**At5g19300 (At5g19300) in Arabidopsis thaliana**

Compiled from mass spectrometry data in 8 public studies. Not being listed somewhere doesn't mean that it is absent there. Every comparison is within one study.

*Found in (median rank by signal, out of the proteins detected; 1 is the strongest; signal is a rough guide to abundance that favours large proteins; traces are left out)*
* cultured cells — #1600 of 3500 (3 studies, 1400 to 1900)
* cell suspension culture — #3000 of 4800 (1 study)

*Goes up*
* Arabidopsis thaliana suspension cell cultures | phosphate vs phosphate-starved | 1.5x (n=4)
* leaves of mature rosette of Arabidopsis thaliana | ciaf1-1 mutant vs wild type Col-0 | 1.4x (n=2)
* seeds of Arabidopsis thaliana accession Cvi-0 vs seeds of Arabidopsis thaliana accession Col-0 | Cvi-0 vs Col-0, imbibed seeds, polysomal fraction | 4.2x (n=3)
* seedlings of Arabidopsis thaliana Col-0 | 150 mM NaCl for 2 days vs untreated, in Col-0 | 1.9x (n=3)

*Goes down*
* Arabidopsis thaliana Col-0 plants | nitrogen starvation vs control with nitrogen | 1.5x (n=4)